**Nitrososphaera viennensis NVIE_028560, ABC efflux transporter, FtsX-domain permease protein [A0A060HPR4]**

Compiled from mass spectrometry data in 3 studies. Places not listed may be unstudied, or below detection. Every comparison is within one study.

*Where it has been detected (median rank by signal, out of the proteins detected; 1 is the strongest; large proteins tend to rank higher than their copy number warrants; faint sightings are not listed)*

- cultured cells — rank 490 of 1100 (2 studies, 190 to 790)

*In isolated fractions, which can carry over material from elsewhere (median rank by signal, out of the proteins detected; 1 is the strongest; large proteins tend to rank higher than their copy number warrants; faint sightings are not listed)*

- cultured cells, membranes — rank 22 of 530 (1 study)

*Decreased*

- 0 mM vs 0.25 mM inorganic carbon, with pyruvate [Nitrososphaera viennensis strain EN76 cultures]: 1.8-fold (n=5)